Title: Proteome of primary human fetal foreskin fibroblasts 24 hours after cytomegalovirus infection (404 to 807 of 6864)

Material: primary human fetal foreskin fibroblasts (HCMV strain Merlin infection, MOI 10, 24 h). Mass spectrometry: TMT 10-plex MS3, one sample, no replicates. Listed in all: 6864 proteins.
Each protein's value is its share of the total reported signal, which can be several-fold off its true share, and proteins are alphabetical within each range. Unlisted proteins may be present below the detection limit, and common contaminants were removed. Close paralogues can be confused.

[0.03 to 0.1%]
symbol	accession	description	organism
ABCF2	Q9UG63	ATP-binding cassette sub-family F member 2	Homo sapiens
ACAA2	P42765	3-ketoacyl-CoA thiolase, mitochondrial	Homo sapiens
ACAT1	P24752	Acetyl-CoA acetyltransferase, mitochondrial	Homo sapiens
ACO2	Q99798	Aconitate hydratase, mitochondrial	Homo sapiens
ACOT2	P49753	Acyl-coenzyme A thioesterase 2, mitochondrial	Homo sapiens
ACSL4	O60488	Long-chain-fatty-acid--CoA ligase 4	Homo sapiens
ACTB	P60709	Actin, cytoplasmic 1	Homo sapiens
ADH5	P11766	Alcohol dehydrogenase class-3	Homo sapiens
AFG3L2	Q9Y4W6	Mitochondrial inner membrane m-AAA protease component AFG3L2	Homo sapiens
AGPS	O00116	Alkyldihydroxyacetonephosphate synthase, peroxisomal	Homo sapiens
AHCY	P23526	Adenosylhomocysteinase	Homo sapiens
AIFM1	O95831	Apoptosis-inducing factor 1, mitochondrial	Homo sapiens
AKR1B1	P15121	Aldo-keto reductase family 1 member B1	Homo sapiens
ALDH1B1	P30837	Aldehyde dehydrogenase X, mitochondrial	Homo sapiens
ALDH7A1	P49419	Alpha-aminoadipic semialdehyde dehydrogenase	Homo sapiens
ALDOA	P04075	Fructose-bisphosphate aldolase A	Homo sapiens
ALYREF	Q86V81	THO complex subunit 4	Homo sapiens
ANLN	Q9NQW6	Anillin	Homo sapiens
ANP32B	Q92688	Acidic leucine-rich nuclear phosphoprotein 32 family member B	Homo sapiens
ANXA2	P07355	Annexin A2	Homo sapiens
ANXA4	P09525	Annexin A4	Homo sapiens
AP1G1	O43747	AP-1 complex subunit gamma-1	Homo sapiens
AP2M1	Q96CW1	AP-2 complex subunit mu	Homo sapiens
AP3B1	O00203	AP-3 complex subunit beta-1	Homo sapiens
APEX1	P27695	DNA repair nuclease/redox regulator APEX1	Homo sapiens
APMAP	Q9HDC9	Adipocyte plasma membrane-associated protein	Homo sapiens
APOL2	Q9BQE5	Apolipoprotein L2	Homo sapiens
ARCN1	P48444	Coatomer subunit delta	Homo sapiens
ATL3	Q6DD88	Atlastin-3	Homo sapiens
ATP13A1	Q9HD20	Endoplasmic reticulum transmembrane helix translocase	Homo sapiens
ATP1A1	P05023	Sodium/potassium-transporting ATPase subunit alpha-1	Homo sapiens
ATP2A2	P16615	Sarcoplasmic/endoplasmic reticulum calcium ATPase 2	Homo sapiens
ATP2B2	Q01814	Plasma membrane calcium-transporting ATPase 2	Homo sapiens
ATP2B4	P23634	Plasma membrane calcium-transporting ATPase 4	Homo sapiens
ATP5F1C	P36542	ATP synthase F(1) complex subunit gamma, mitochondrial	Homo sapiens
ATP5PB	P24539	ATP synthase peripheral stalk subunit b, mitochondrial	Homo sapiens
ATRX	P46100	Transcriptional regulator ATRX	Homo sapiens
BCLAF1	Q9NYF8	Bcl-2-associated transcription factor 1	Homo sapiens
BOD1L1	Q8NFC6	Biorientation of chromosomes in cell division protein 1-like 1	Homo sapiens
BRIX1	Q8TDN6	Ribosome biogenesis protein BRX1 homolog	Homo sapiens
BZW1	Q7L1Q6	eIF5-mimic protein 2	Homo sapiens
CAT	P04040	Catalase	Homo sapiens
CAV1	Q03135	Caveolin-1	Homo sapiens
CCAR1	Q8IX12	Cell division cycle and apoptosis regulator protein 1	Homo sapiens
CCT2	P78371	T-complex protein 1 subunit beta	Homo sapiens
CCT4	P50991	T-complex protein 1 subunit delta	Homo sapiens
CCT6A	P40227	T-complex protein 1 subunit zeta	Homo sapiens
CCT7	Q99832	T-complex protein 1 subunit eta	Homo sapiens
CDC5L	Q99459	Cell division cycle 5-like protein	Homo sapiens
CEBPZ	Q03701	CCAAT/enhancer-binding protein zeta	Homo sapiens
CFL1	P23528	Cofilin-1	Homo sapiens
CNOT1	A5YKK6	CCR4-NOT transcription complex subunit 1	Homo sapiens
COLGALT1	Q8NBJ5	Procollagen galactosyltransferase 1	Homo sapiens
COPB1	P53618	Coatomer subunit beta	Homo sapiens
COPG1	Q9Y678	Coatomer subunit gamma-1	Homo sapiens
COPS2	P61201	COP9 signalosome complex subunit 2	Homo sapiens
CPNE3	O75131	Copine-3	Homo sapiens
CRNKL1	Q9BZJ0	Crooked neck-like protein 1	Homo sapiens
CRTAP	O75718	Cartilage-associated protein	Homo sapiens
CS	O75390	Citrate synthase, mitochondrial	Homo sapiens
CSE1L	P55060	Exportin-2	Homo sapiens
CSPG4	Q6UVK1	Chondroitin sulfate proteoglycan 4	Homo sapiens
CSTF3	Q12996	Cleavage stimulation factor subunit 3	Homo sapiens
CTNNA1	P35221	Catenin alpha-1	Homo sapiens
CTNNB1	P35222	Catenin beta-1	Homo sapiens
CTNND1	O60716	Catenin delta-1	Homo sapiens
CTR9	Q6PD62	RNA polymerase-associated protein CTR9 homolog	Homo sapiens
CTSB	P07858	Cathepsin B	Homo sapiens
CTTN	Q14247	Src substrate cortactin	Homo sapiens
CUL1	Q13616	Cullin-1	Homo sapiens
CUL5	Q93034	Cullin-5	Homo sapiens
CYB5R1	Q9UHQ9	NADH-cytochrome b5 reductase 1	Homo sapiens
CYB5R3	P00387	NADH-cytochrome b5 reductase 3	Homo sapiens
CYCS	P99999	Cytochrome c	Homo sapiens
DDX18	Q9NVP1	ATP-dependent RNA helicase DDX18	Homo sapiens
DDX23	Q9BUQ8	Probable ATP-dependent RNA helicase DDX23	Homo sapiens
DDX42	Q86XP3	ATP-dependent RNA helicase DDX42	Homo sapiens
DDX46	Q7L014	Probable ATP-dependent RNA helicase DDX46	Homo sapiens
DDX6	P26196	Probable ATP-dependent RNA helicase DDX6	Homo sapiens
DECR1	Q16698	2,4-dienoyl-CoA reductase [(3E)-enoyl-CoA-producing], mitochondrial	Homo sapiens
DHX29	Q7Z478	ATP-dependent RNA helicase DHX29	Homo sapiens
DHX37	Q8IY37	Probable ATP-dependent RNA helicase DHX37	Homo sapiens
DHX8	Q14562	ATP-dependent RNA helicase DHX8	Homo sapiens
DIDO1	Q9BTC0	Death-inducer obliterator 1	Homo sapiens
DLD	P09622	Dihydrolipoyl dehydrogenase, mitochondrial	Homo sapiens
DLST	P36957	Dihydrolipoyllysine-residue succinyltransferase component of 2-oxoglutarate dehydrogenase complex, mitochondrial	Homo sapiens
DNAJA1	P31689	DnaJ homolog subfamily A member 1	Homo sapiens
DNAJC3	Q13217	DnaJ homolog subfamily C member 3	Homo sapiens
DNAJC8	O75937	DnaJ homolog subfamily C member 8	Homo sapiens
DNMT1	P26358	DNA (cytosine-5)-methyltransferase 1	Homo sapiens
DPP4	P27487	Dipeptidyl peptidase 4	Homo sapiens
DSTN	P60981	Destrin	Homo sapiens
EBNA1BP2	Q99848	Probable rRNA-processing protein EBP2	Homo sapiens
ECHS1	P30084	Enoyl-CoA hydratase, mitochondrial	Homo sapiens
ECPAS	Q5VYK3	Proteasome adapter and scaffold protein ECM29	Homo sapiens
EEF1B2	P24534	Elongation factor 1-beta	Homo sapiens
EEF1D	P29692	Elongation factor 1-delta	Homo sapiens
EIF2S1	P05198	Eukaryotic translation initiation factor 2 subunit 1	Homo sapiens
EIF3D	O15371	Eukaryotic translation initiation factor 3 subunit D	Homo sapiens
EIF3F	O00303	Eukaryotic translation initiation factor 3 subunit F	Homo sapiens
EIF3I	Q13347	Eukaryotic translation initiation factor 3 subunit I	Homo sapiens
EIF3L	Q9Y262	Eukaryotic translation initiation factor 3 subunit L	Homo sapiens
ELAC2	Q9BQ52	Zinc phosphodiesterase ELAC protein 2	Homo sapiens
ERAP1	Q9NZ08	Endoplasmic reticulum aminopeptidase 1	Homo sapiens
ERLIN1	O75477	Erlin-1	Homo sapiens
ERLIN2	O94905	Erlin-2	Homo sapiens
ESYT1	Q9BSJ8	Extended synaptotagmin-1	Homo sapiens
EXOSC10	Q01780	Exosome complex component 10	Homo sapiens
FAM120A	Q9NZB2	Constitutive coactivator of PPAR-gamma-like protein 1	Homo sapiens
FARP1	Q9Y4F1	FERM, ARHGEF and pleckstrin domain-containing protein 1	Homo sapiens
FARSB	Q9NSD9	Phenylalanine--tRNA ligase beta subunit	Homo sapiens
FASN	P49327	Fatty acid synthase	Homo sapiens
FDXR	P22570	NADPH:adrenodoxin oxidoreductase, mitochondrial	Homo sapiens
FKBP9	O95302	Peptidyl-prolyl cis-trans isomerase FKBP9	Homo sapiens
FLII	Q13045	Protein flightless-1 homolog	Homo sapiens
FLOT2	Q14254	Flotillin-2	Homo sapiens
FTSJ3	Q8IY81	pre-rRNA 2'-O-ribose RNA methyltransferase FTSJ3	Homo sapiens
FUBP1	Q96AE4	Far upstream element-binding protein 1	Homo sapiens
FUBP3	Q96I24	Far upstream element-binding protein 3	Homo sapiens
FXR1	P51114	RNA-binding protein FXR1	Homo sapiens
G3BP1	Q13283	Ras GTPase-activating protein-binding protein 1	Homo sapiens
GBA1	P04062	Lysosomal acid glucosylceramidase	Homo sapiens
GCC2	Q8IWJ2	GRIP and coiled-coil domain-containing protein 2	Homo sapiens
GDI2	P50395	Rab GDP dissociation inhibitor beta	Homo sapiens
GEMIN5	Q8TEQ6	Gem-associated protein 5	Homo sapiens
GFM1	Q96RP9	Elongation factor G, mitochondrial	Homo sapiens
GFPT1	Q06210	Glutamine--fructose-6-phosphate aminotransferase [isomerizing] 1	Homo sapiens
GLG1	Q92896	Golgi apparatus protein 1	Homo sapiens
GNAS	Q5JWF2	Guanine nucleotide-binding protein G(s) subunit alpha isoforms XLas	Homo sapiens
GNL3	Q9BVP2	Guanine nucleotide-binding protein-like 3	Homo sapiens
GPD2	P43304	Glycerol-3-phosphate dehydrogenase, mitochondrial	Homo sapiens
GPX8	Q8TED1	Probable glutathione peroxidase 8	Homo sapiens
GSTP1	P09211	Glutathione S-transferase P	Homo sapiens
GTF3C1	Q12789	General transcription factor 3C polypeptide 1	Homo sapiens
H1-3	P16402	Histone H1.3	Homo sapiens
H2AZ1	P0C0S5	Histone H2A.Z	Homo sapiens
H6PD	O95479	GDH/6PGL endoplasmic bifunctional protein	Homo sapiens
HCFC1	P51610	Host cell factor 1	Homo sapiens
HDGFL2	Q7Z4V5	Hepatoma-derived growth factor-related protein 2	Homo sapiens
HERC5	Q9UII4	E3 ISG15--protein ligase HERC5	Homo sapiens
HEXB	P07686	Beta-hexosaminidase subunit beta	Homo sapiens
HIP1	O00291	Huntingtin-interacting protein 1	Homo sapiens
HMGA1	P17096	High mobility group protein HMG-I/HMG-Y	Homo sapiens
HNRNPAB	Q99729	Heterogeneous nuclear ribonucleoprotein A/B	Homo sapiens
HSDL2	Q6YN16	Hydroxysteroid dehydrogenase-like protein 2	Homo sapiens
HSP90AB1	P08238	Heat shock protein HSP 90-beta	Homo sapiens
HSPA2	P54652	Heat shock-related 70 kDa protein 2	Homo sapiens
HSPA6	P17066	Heat shock 70 kDa protein 6	Homo sapiens
HTATSF1	O43719	17S U2 SnRNP complex component HTATSF1	Homo sapiens
IGF2BP2	Q9Y6M1	Insulin-like growth factor 2 mRNA-binding protein 2	Homo sapiens
IK	Q13123	Protein Red	Homo sapiens
IKBIP	Q70UQ0	Inhibitor of nuclear factor kappa-B kinase-interacting protein	Homo sapiens
ILF2	Q12905	Interleukin enhancer-binding factor 2	Homo sapiens
IPO5	O00410	Importin-5	Homo sapiens
ITGA1	P56199	Integrin alpha-1	Homo sapiens
ITGA2	P17301	Integrin alpha-2	Homo sapiens
ITGA5	P08648	Integrin alpha-5	Homo sapiens
IVD	P26440	Isovaleryl-CoA dehydrogenase, mitochondrial	Homo sapiens
KARS1	Q15046	Lysine--tRNA ligase	Homo sapiens
KDM3B	Q7LBC6	Lysine-specific demethylase 3B	Homo sapiens
KHDRBS1	Q07666	KH domain-containing, RNA-binding, signal transduction-associated protein 1	Homo sapiens
KPNB1	Q14974	Importin subunit beta-1	Homo sapiens
LARP1	Q6PKG0	La-related protein 1	Homo sapiens
LARP4B	Q92615	La-related protein 4B	Homo sapiens
LASP1	Q14847	LIM and SH3 domain protein 1	Homo sapiens
LDHA	P00338	L-lactate dehydrogenase A chain	Homo sapiens
LETM1	O95202	Mitochondrial proton/calcium exchanger protein	Homo sapiens
LGALS3	P17931	Galectin-3	Homo sapiens
LMAN1	P49257	Protein ERGIC-53	Homo sapiens
LMAN2	Q12907	Vesicular integral-membrane protein VIP36	Homo sapiens
LONP1	P36776	Lon protease homolog, mitochondrial	Homo sapiens
LRRC59	Q96AG4	Leucine-rich repeat-containing protein 59	Homo sapiens
LTN1	O94822	E3 ubiquitin-protein ligase listerin	Homo sapiens
LUC7L2	Q9Y383	Putative RNA-binding protein Luc7-like 2	Homo sapiens
LUZP1	Q86V48	Leucine zipper protein 1	Homo sapiens
MAGOHB	Q96A72	Protein mago nashi homolog 2	Homo sapiens
MAN2B1	O00754	Lysosomal alpha-mannosidase	Homo sapiens
MCM2	P49736	DNA replication licensing factor MCM2	Homo sapiens
MCM3	P25205	DNA replication licensing factor MCM3	Homo sapiens
MCM4	P33991	DNA replication licensing factor MCM4	Homo sapiens
MCM5	P33992	DNA replication licensing factor MCM5	Homo sapiens
MCM6	Q14566	DNA replication licensing factor MCM6	Homo sapiens
MCM7	P33993	DNA replication licensing factor MCM7	Homo sapiens
MDN1	Q9NU22	Midasin	Homo sapiens
MLEC	Q14165	Malectin	Homo sapiens
MOGS	Q13724	Mannosyl-oligosaccharide glucosidase	Homo sapiens
MPRIP	Q6WCQ1	Myosin phosphatase Rho-interacting protein	Homo sapiens
MSH2	P43246	DNA mismatch repair protein Msh2	Homo sapiens
MTA2	O94776	Metastasis-associated protein MTA2	Homo sapiens
MTDH	Q86UE4	Protein LYRIC	Homo sapiens
MYH14	Q7Z406	Myosin-14	Homo sapiens
MYO18A	Q92614	Unconventional myosin-XVIIIa	Homo sapiens
MYO1B	O43795	Unconventional myosin-Ib	Homo sapiens
MYO6	Q9UM54	Unconventional myosin-VI	Homo sapiens
NAA15	Q9BXJ9	N-alpha-acetyltransferase 15, NatA auxiliary subunit	Homo sapiens
NAMPT	P43490	Nicotinamide phosphoribosyltransferase	Homo sapiens
NASP	P49321	Nuclear autoantigenic sperm protein	Homo sapiens
NBAS	A2RRP1	NBAS subunit of NRZ tethering complex	Homo sapiens
NDUFS1	P28331	NADH-ubiquinone oxidoreductase 75 kDa subunit, mitochondrial	Homo sapiens
NIFK	Q9BYG3	MKI67 FHA domain-interacting nucleolar phosphoprotein	Homo sapiens
NOP14	P78316	Nucleolar protein 14	Homo sapiens
NOP58	Q9Y2X3	Nucleolar protein 58	Homo sapiens
NUCB1	Q02818	Nucleobindin-1	Homo sapiens
NUCB2	P80303	Nucleobindin-2	Homo sapiens
NUP107	P57740	Nuclear pore complex protein Nup107	Homo sapiens
NUP133	Q8WUM0	Nuclear pore complex protein Nup133	Homo sapiens
NUP155	O75694	Nuclear pore complex protein Nup155	Homo sapiens
NUP205	Q92621	Nuclear pore complex protein Nup205	Homo sapiens
OAT	P04181	Ornithine aminotransferase, mitochondrial	Homo sapiens
P3H1	Q32P28	Prolyl 3-hydroxylase 1	Homo sapiens
PABPC1	P11940	Polyadenylate-binding protein 1	Homo sapiens
PARN	O95453	Poly(A)-specific ribonuclease PARN	Homo sapiens
PARP4	Q9UKK3	Protein mono-ADP-ribosyltransferase PARP4	Homo sapiens
PBRM1	Q86U86	Protein polybromo-1	Homo sapiens
PC	P11498	Pyruvate carboxylase, mitochondrial	Homo sapiens
PCM1	Q15154	Pericentriolar material 1 protein	Homo sapiens
PCNA	P12004	Proliferating cell nuclear antigen	Homo sapiens
PCYOX1	Q9UHG3	Prenylcysteine oxidase 1	Homo sapiens
PDCD6IP	Q8WUM4	Programmed cell death 6-interacting protein	Homo sapiens
PDHA1	P08559	Pyruvate dehydrogenase E1 component subunit alpha, somatic form, mitochondrial	Homo sapiens
PDIA5	Q14554	Protein disulfide-isomerase A5	Homo sapiens
PDIA6	Q15084	Protein disulfide-isomerase A6	Homo sapiens
PES1	O00541	Pescadillo homolog	Homo sapiens
PFN1	P07737	Profilin-1	Homo sapiens
PGK1	P00558	Phosphoglycerate kinase 1	Homo sapiens
PGM2	Q96G03	Phosphopentomutase	Homo sapiens
PHB1	P35232	Prohibitin 1	Homo sapiens
PHB2	Q99623	Prohibitin-2	Homo sapiens
PLAA	Q9Y263	Phospholipase A-2-activating protein	Homo sapiens
PLOD3	O60568	Multifunctional procollagen lysine hydroxylase and glycosyltransferase LH3	Homo sapiens
PLS3	P13797	Plastin-3	Homo sapiens
PNN	Q9H307	Pinin	Homo sapiens
PNPT1	Q8TCS8	Polyribonucleotide nucleotidyltransferase 1, mitochondrial	Homo sapiens
POLDIP3	Q9BY77	Polymerase delta-interacting protein 3	Homo sapiens
POLR1A	O95602	DNA-directed RNA polymerase I subunit RPA1	Homo sapiens
POLR2B	P30876	DNA-directed RNA polymerase II subunit RPB2	Homo sapiens
POP1	Q99575	Ribonucleases P/MRP protein subunit POP1	Homo sapiens
POR	P16435	NADPH--cytochrome P450 reductase	Homo sapiens
PPA2	Q9H2U2	Inorganic pyrophosphatase 2, mitochondrial	Homo sapiens
PPIA	P62937	Peptidyl-prolyl cis-trans isomerase A	Homo sapiens
PPP1R10	Q96QC0	Serine/threonine-protein phosphatase 1 regulatory subunit 10	Homo sapiens
PPP1R12A	O14974	Protein phosphatase 1 regulatory subunit 12A	Homo sapiens
PRDX1	Q06830	Peroxiredoxin-1	Homo sapiens
PRDX5	P30044	Peroxiredoxin-5, mitochondrial	Homo sapiens
PRDX6	P30041	Peroxiredoxin-6	Homo sapiens
PRMT1	Q99873	Protein arginine N-methyltransferase 1	Homo sapiens
PRP4K	Q13523	Serine/threonine-protein kinase PRP4 homolog	Homo sapiens
PRPF19	Q9UMS4	Pre-mRNA-processing factor 19	Homo sapiens
PRPF31	Q8WWY3	U4/U6 small nuclear ribonucleoprotein Prp31	Homo sapiens
PRPF4	O43172	U4/U6 small nuclear ribonucleoprotein Prp4	Homo sapiens
PRPF40A	O75400	Pre-mRNA-processing factor 40 homolog A	Homo sapiens
PRRC2A	P48634	Protein PRRC2A	Homo sapiens
PSMA1	P25786	Proteasome subunit alpha type-1	Homo sapiens
PSMC1	P62191	26S proteasome regulatory subunit 4	Homo sapiens
PSMC2	P35998	26S proteasome regulatory subunit 7	Homo sapiens
PSMC3	P17980	26S proteasome regulatory subunit 6A	Homo sapiens
PSMC4	P43686	26S proteasome regulatory subunit 6B	Homo sapiens
PSMC5	P62195	26S proteasome regulatory subunit 8	Homo sapiens
PSMD11	O00231	26S proteasome non-ATPase regulatory subunit 11	Homo sapiens
PSMD12	O00232	26S proteasome non-ATPase regulatory subunit 12	Homo sapiens
PSME1	Q06323	Proteasome activator complex subunit 1	Homo sapiens
PSPC1	Q8WXF1	Paraspeckle component 1	Homo sapiens
PTPN1	P18031	Tyrosine-protein phosphatase non-receptor type 1	Homo sapiens
PUM3	Q15397	Pumilio homolog 3	Homo sapiens
PWP2	Q15269	Periodic tryptophan protein 2 homolog	Homo sapiens
QARS1	P47897	Glutamine--tRNA ligase	Homo sapiens
RAB11B	Q15907	Ras-related protein Rab-11B	Homo sapiens
RAB14	P61106	Ras-related protein Rab-14	Homo sapiens
RAB1A	P62820	Ras-related protein Rab-1A	Homo sapiens
RAB3GAP1	Q15042	Rab3 GTPase-activating protein catalytic subunit	Homo sapiens
RAB3GAP2	Q9H2M9	Rab3 GTPase-activating protein non-catalytic subunit	Homo sapiens
RAN	P62826	GTP-binding nuclear protein Ran	Homo sapiens
RANGAP1	P46060	Ran GTPase-activating protein 1	Homo sapiens
RBBP6	Q7Z6E9	E3 ubiquitin-protein ligase RBBP6	Homo sapiens
RBBP7	Q16576	Histone-binding protein RBBP7	Homo sapiens
RBM10	P98175	RNA-binding protein 10	Homo sapiens
RBM12	Q9NTZ6	RNA-binding protein 12	Homo sapiens
RBM14	Q96PK6	RNA-binding protein 14	Homo sapiens
RBM17	Q96I25	Splicing factor 45	Homo sapiens
RBM19	Q9Y4C8	Probable RNA-binding protein 19	Homo sapiens
RBM25	P49756	RNA-binding protein 25	Homo sapiens
RBM28	Q9NW13	RNA-binding protein 28	Homo sapiens
RBM39	Q14498	RNA-binding protein 39	Homo sapiens
RBM4	Q9BWF3	RNA-binding protein 4	Homo sapiens
RCC2	Q9P258	Protein RCC2	Homo sapiens
RHOC	P08134	Rho-related GTP-binding protein RhoC	Homo sapiens
RNF20	Q5VTR2	E3 ubiquitin-protein ligase BRE1A	Homo sapiens
RNF213	Q63HN8	E3 ubiquitin-protein ligase RNF213	Homo sapiens
RNF40	O75150	E3 ubiquitin-protein ligase BRE1B	Homo sapiens
RPA1	P27694	Replication protein A 70 kDa DNA-binding subunit	Homo sapiens
RPL11	P62913	Large ribosomal subunit protein uL5	Homo sapiens
RPL13	P26373	Large ribosomal subunit protein eL13	Homo sapiens
RPL18	Q07020	Large ribosomal subunit protein eL18	Homo sapiens
RPL24	P83731	Large ribosomal subunit protein eL24	Homo sapiens
RPL27A	P46776	Large ribosomal subunit protein uL15	Homo sapiens
RPL36AL	Q969Q0	Ribosomal protein eL42-like	Homo sapiens
RPS11	P62280	Small ribosomal subunit protein uS17	Homo sapiens
RPS15A	P62244	Small ribosomal subunit protein uS8	Homo sapiens
RPS18	P62269	Small ribosomal subunit protein uS13	Homo sapiens
RPS4X	P62701	Small ribosomal subunit protein eS4, X isoform	Homo sapiens
RPS4Y1	P22090	Small ribosomal subunit protein eS4, Y isoform 1	Homo sapiens
RPS6	P62753	Small ribosomal subunit protein eS6	Homo sapiens
RPS8	P62241	Small ribosomal subunit protein eS8	Homo sapiens
RPSA	P08865	Small ribosomal subunit protein uS2	Homo sapiens
RRP12	Q5JTH9	RRP12-like protein	Homo sapiens
RRP1B	Q14684	Ribosomal RNA processing protein 1 homolog B	Homo sapiens
RTF1	Q92541	RNA polymerase-associated protein RTF1 homolog	Homo sapiens
RTRAF	Q9Y224	RNA transcription, translation and transport factor protein	Homo sapiens
S100A6	P06703	Protein S100-A6	Homo sapiens
SACM1L	Q9NTJ5	Phosphatidylinositol-3-phosphatase SAC1	Homo sapiens
SAE1	Q9UBE0	SUMO-activating enzyme subunit 1	Homo sapiens
SAFB2	Q14151	Scaffold attachment factor B2	Homo sapiens
SAMHD1	Q9Y3Z3	Deoxynucleoside triphosphate triphosphohydrolase SAMHD1	Homo sapiens
SART3	Q15020	Spliceosome associated factor 3, U4/U6 recycling protein	Homo sapiens
SDAD1	Q9NVU7	Protein SDA1 homolog	Homo sapiens
SEC24C	P53992	Protein transport protein Sec24C	Homo sapiens
SEC63	Q9UGP8	Translocation protein SEC63 homolog	Homo sapiens
SEPTIN2	Q15019	Septin-2	Homo sapiens
SF3A2	Q15428	Splicing factor 3A subunit 2	Homo sapiens
SF3A3	Q12874	Splicing factor 3A subunit 3	Homo sapiens
SLC25A5	P05141	ADP/ATP translocase 2	Homo sapiens
SLC3A2	P08195	Amino acid transporter heavy chain SLC3A2	Homo sapiens
SLTM	Q9NWH9	SAFB-like transcription modulator	Homo sapiens
SMARCC2	Q8TAQ2	SWI/SNF complex subunit SMARCC2	Homo sapiens
SMC3	Q9UQE7	Structural maintenance of chromosomes protein 3	Homo sapiens
SNRNP70	P08621	U1 small nuclear ribonucleoprotein 70 kDa	Homo sapiens
SNRPA	P09012	U1 small nuclear ribonucleoprotein A	Homo sapiens
SNRPB	P14678	Small nuclear ribonucleoprotein-associated proteins B and B'	Homo sapiens
SNRPD2	P62316	Small nuclear ribonucleoprotein Sm D2	Homo sapiens
SNW1	Q13573	SNW domain-containing protein 1	Homo sapiens
SP100	P23497	Nuclear autoantigen Sp-100	Homo sapiens
SRP54	P61011	Signal recognition particle subunit SRP54	Homo sapiens
SRP68	Q9UHB9	Signal recognition particle subunit SRP68	Homo sapiens
SRPRA	P08240	Signal recognition particle receptor subunit alpha	Homo sapiens
SRRM2	Q9UQ35	Serine/arginine repetitive matrix protein 2	Homo sapiens
SRSF4	Q08170	Serine/arginine-rich splicing factor 4	Homo sapiens
SRSF9	Q13242	Serine/arginine-rich splicing factor 9	Homo sapiens
SSRP1	Q08945	FACT complex subunit SSRP1	Homo sapiens
STAG2	Q8N3U4	Cohesin subunit SA-2	Homo sapiens
STAT1	P42224	Signal transducer and activator of transcription 1-alpha/beta	Homo sapiens
STRAP	Q9Y3F4	Serine-threonine kinase receptor-associated protein	Homo sapiens
STXBP3	O00186	Syntaxin-binding protein 3	Homo sapiens
SUB1	P53999	Activated RNA polymerase II transcriptional coactivator p15	Homo sapiens
SUCLA2	Q9P2R7	Succinate--CoA ligase [ADP-forming] subunit beta, mitochondrial	Homo sapiens
SUCLG2	Q96I99	Succinate--CoA ligase [GDP-forming] subunit beta, mitochondrial	Homo sapiens
SYNCRIP	O60506	Heterogeneous nuclear ribonucleoprotein Q	Homo sapiens
SYNE2	Q8WXH0	Nesprin-2	Homo sapiens
SYNPO2	Q9UMS6	Synaptopodin-2	Homo sapiens
TAF15	Q92804	TATA-binding protein-associated factor 2N	Homo sapiens
TBL2	Q9Y4P3	Transducin beta-like protein 2	Homo sapiens
TCERG1	O14776	Transcription elongation regulator 1	Homo sapiens
TCP1	P17987	T-complex protein 1 subunit alpha	Homo sapiens
TGM2	P21980	Protein-glutamine gamma-glutamyltransferase 2	Homo sapiens
TJP2	Q9UDY2	Tight junction protein 2	Homo sapiens
TMED10	P49755	Transmembrane emp24 domain-containing protein 10	Homo sapiens
TMF1	P82094	TATA element modulatory factor	Homo sapiens
TMTC3	Q6ZXV5	Protein O-mannosyl-transferase TMTC3	Homo sapiens
TNKS1BP1	Q9C0C2	182 kDa tankyrase-1-binding protein	Homo sapiens
TNS1	Q9HBL0	Tensin-1	Homo sapiens
TOMM70	O94826	Mitochondrial import receptor subunit TOM70	Homo sapiens
TOP2A	P11388	DNA topoisomerase 2-alpha	Homo sapiens
TRA2B	P62995	Transformer-2 protein homolog beta	Homo sapiens
TRAP1	Q12931	Heat shock protein 75 kDa, mitochondrial	Homo sapiens
TRIP12	Q14669	E3 ubiquitin-protein ligase TRIP12	Homo sapiens
TRMT10C	Q7L0Y3	tRNA methyltransferase 10 homolog C	Homo sapiens
TRRAP	Q9Y4A5	Transformation/transcription domain-associated protein	Homo sapiens
TTC17	Q96AE7	Tetratricopeptide repeat protein 17	Homo sapiens
TXNDC5	Q8NBS9	Thioredoxin domain-containing protein 5	Homo sapiens
U2SURP	O15042	U2 snRNP-associated SURP motif-containing protein	Homo sapiens
UBA2	Q9UBT2	SUMO-activating enzyme subunit 2	Homo sapiens
UBA6	A0AVT1	Ubiquitin-like modifier-activating enzyme 6	Homo sapiens
UBC	P0CG48	Polyubiquitin-C	Homo sapiens
UBR4	Q5T4S7	E3 ubiquitin-protein ligase UBR4	Homo sapiens
UBTF	P17480	Nucleolar transcription factor 1	Homo sapiens
UCHL1	P09936	Ubiquitin carboxyl-terminal hydrolase isozyme L1	Homo sapiens
UFL1	O94874	E3 UFM1-protein ligase 1	Homo sapiens
UGGT2	Q9NYU1	UDP-glucose:glycoprotein glucosyltransferase 2	Homo sapiens
UGP2	Q16851	UTP--glucose-1-phosphate uridylyltransferase	Homo sapiens
UL122	Q6SW29	Viral transcription factor IE2	Human cytomegalovirus
UPF1	Q92900	Regulator of nonsense transcripts 1	Homo sapiens
UQCRC2	P22695	Cytochrome b-c1 complex subunit 2, mitochondrial	Homo sapiens
USP10	Q14694	Ubiquitin carboxyl-terminal hydrolase 10	Homo sapiens
UTP14A	Q9BVJ6	U3 small nucleolar RNA-associated protein 14 homolog A	Homo sapiens
VARS1	P26640	Valine--tRNA ligase	Homo sapiens
VDAC2	P45880	Non-selective voltage-gated ion channel VDAC2	Homo sapiens
VDAC3	Q9Y277	Non-selective voltage-gated ion channel VDAC3	Homo sapiens
VPS35	Q96QK1	Vacuolar protein sorting-associated protein 35	Homo sapiens
VWA8	A3KMH1	von Willebrand factor A domain-containing protein 8	Homo sapiens
WDR1	O75083	WD repeat-containing protein 1	Homo sapiens
WDR3	Q9UNX4	WD repeat-containing protein 3	Homo sapiens
WDR43	Q15061	WD repeat-containing protein 43	Homo sapiens
XAB2	Q9HCS7	Pre-mRNA-splicing factor SYF1	Homo sapiens
YWHAE	P62258	14-3-3 protein epsilon	Homo sapiens
ZC3H11A	O75152	Zinc finger CCCH domain-containing protein 11A	Homo sapiens
ZC3H15	Q8WU90	Zinc finger CCCH domain-containing protein 15	Homo sapiens
ZNF638	Q14966	Zinc finger protein 638	Homo sapiens
ZYX	Q15942	Zyxin	Homo sapiens

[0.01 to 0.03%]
gene name	protein id	name
ATP12A	P54707	Potassium-transporting ATPase alpha chain 2
MYL12B	O14950	Myosin regulatory light chain 12B
NUP214	P35658	Nuclear pore complex protein Nup214
PRDX3	P30048	Thioredoxin-dependent peroxide reductase, mitochondrial
RPL26	P61254	Large ribosomal subunit protein uL24
RPS7	P62081	Small ribosomal subunit protein eS7
TRIM33	Q9UPN9	E3 ubiquitin-protein ligase TRIM33